== PE O-42:6 ==

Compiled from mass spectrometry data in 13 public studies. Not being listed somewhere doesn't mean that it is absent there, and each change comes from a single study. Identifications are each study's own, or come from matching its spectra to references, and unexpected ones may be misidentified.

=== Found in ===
liver (Mus musculus)	3 studies
blood plasma (Homo sapiens)	2 studies
BT-549 cells (Homo sapiens)	1 study
hepatocytes (Homo sapiens)	1 study
A375 cells (Homo sapiens)	1 study
frontal cortex (Homo sapiens)	1 study
adrenal gland (Mus musculus)	1 study
heart (Mus musculus)	1 study
blood plasma (Mus musculus)	1 study
brain (Mus musculus)	1 study
cultured cells (Trypanosoma brucei brucei)	1 study

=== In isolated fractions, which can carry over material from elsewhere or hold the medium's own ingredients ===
frontal cortex, extracellular vesicles (Homo sapiens)	1 study
skeletal muscle, mitochondria (Mus musculus)	1 study